TG 22:4_34:0

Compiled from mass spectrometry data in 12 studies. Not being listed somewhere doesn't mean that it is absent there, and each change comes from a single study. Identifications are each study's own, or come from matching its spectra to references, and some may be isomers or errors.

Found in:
- blood plasma (Homo sapiens)	3 studies
- liver (Mus musculus)	2 studies
- blood serum (Homo sapiens)	1 study
- umbilical cord blood plasma (Homo sapiens)	1 study
- MCF-7 cells (Homo sapiens)	1 study
- A549 cells (Homo sapiens)	1 study
- bone marrow-derived macrophages (Mus musculus)	1 study
- liver tumor (Mus musculus)	1 study
- white adipose tissue (Myotis lucifugus)	1 study

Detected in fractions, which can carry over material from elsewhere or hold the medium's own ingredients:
- SH-SY5Y cells, endolysosomes (Homo sapiens)	1 study

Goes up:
- bone marrow-derived macrophages from male C57BL/6J mice; acetylated LDL preload vs untreated: 16× (n=4)
- bone marrow-derived macrophages from male C57BL/6J mice; TLR3 ligand (48 h) vs untreated: 28× (n=4)
- bone marrow-derived macrophages from male C57BL/6J mice; TLR4 ligand (48 h) vs untreated: 28× (n=4)
- bone marrow-derived macrophages from male C57BL/6J mice; TLR3 ligand (48 h) vs no ligand, both preloaded with acetylated LDL: 3.3× (n=4)
- bone marrow-derived macrophages from male C57BL/6J mice; TLR4 ligand (48 h) vs no ligand, both preloaded with acetylated LDL: 1.6× (n=4)
- bone marrow-derived macrophages differentiated in culture from C57BL/6J mice; TLR3 ligand (24 h) vs untreated: 8.9× (n=4)
- bone marrow-derived macrophages differentiated in culture from C57BL/6J mice; TLR4 ligand (24 h) vs untreated: 5.5× (n=4)
- bone marrow-derived macrophages differentiated in culture from C57BL/6J mice; TLR3 ligand (48 h) vs untreated: 30× (n=4)
- bone marrow-derived macrophages differentiated in culture from C57BL/6J mice; TLR4 ligand (48 h) vs untreated: 13× (n=4)
- bone marrow-derived macrophages differentiated in culture from C57BL/6J mice; TLR7 ligand (48 h) vs untreated: 1.9× (n=4)
- bone marrow-derived macrophages from C57BL/6J mice; TLR3 ligand (48 h) vs untreated: 47× (n=4)
- bone marrow-derived macrophages from C57BL/6J mice; TLR4 ligand (48 h) vs untreated: 16× (n=4)
- bone marrow-derived macrophages from C57BL/6J mice; TLR7 ligand (48 h) vs untreated: 6.8× (n=4)
- bone marrow-derived macrophages from C57BL/6J mice; TLR9 ligand (48 h) vs untreated: 2× (n=4)
- bone marrow-derived macrophages from C57BL/6J mice; TLR4 ligand (48 h) vs untreated, in MyD88 knockout: 3.7× (n=4)
- bone marrow-derived macrophages from C57BL/6J mice, wild-type; interferon-beta vs untreated: 1.5× (n=4)
- bone marrow-derived macrophages from C57BL/6J mice, wild-type; interferon-gamma vs untreated: 2× (n=4)
- bone marrow-derived macrophages from C57BL/6J mice, wild-type; TLR3 ligand vs untreated: 19× (n=4)
- bone marrow-derived macrophages from C57BL/6J mice, wild-type; TLR4 ligand vs untreated: 6.2× (n=4); this study has 3 more such comparisons
- liver of adult male C57BL/6N mice; high fat diet vs control diet, both PBS injected: 6.7× (n=4)
- hepatocellular carcinoma tumor tissue of adult male C57BL/6N mice vs liver of adult male C57BL/6N mice; tumor vs adjacent liver, high fat diet with diethylnitrosamine: 18× (n=4)
- human MCF-7 breast cancer cells; giredestrant (7 days) vs DMSO: 2.2× (n=4)
- human MCF-7 breast cancer cells; giredestrant (1 nM, 7 days) vs DMSO: 3× (n=4)
- human MCF-7 breast cancer cells; palbociclib (200 nM, 7 days) vs DMSO: 2.7× (n=4)
- human MCF-7 breast cancer cells; giredestrant plus palbociclib (7 days) vs DMSO: 11× (n=4)
- human T-47D breast cancer cells; giredestrant (1 nM, 7 days) vs DMSO: 2.1× (n=4)
- human T-47D breast cancer cells; palbociclib (200 nM, 7 days) vs DMSO: 1.9× (n=4)
- human T-47D breast cancer cells; giredestrant plus palbociclib (7 days) vs DMSO: 3.1× (n=4)

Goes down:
- bone marrow-derived macrophages from male C57BL/6J mice; TLR9 ligand (48 h) vs untreated: quantified only in untreated (n=4)
- bone marrow-derived macrophages from C57BL/6J mice, IFNAR knockout; TLR4 ligand vs untreated, in IFNAR knockout cells: 1.5× (n=4)